## Gallus gallus XP_015155794.1 proliferation-associated protein 2G4 isoform X1

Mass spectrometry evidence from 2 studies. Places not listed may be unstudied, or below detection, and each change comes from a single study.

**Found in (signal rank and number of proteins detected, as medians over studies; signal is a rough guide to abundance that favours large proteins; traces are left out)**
- DF-1 cells [#120 of 2800 (1 study)]
- DF-1 cells (Gallus gallus with Infectious bursal disease virus) [#140 of 2900 (1 study)]
- upper beak epithelium [#140 of 1500 (1 study)]
- egg tooth [#150 of 1400 (1 study)]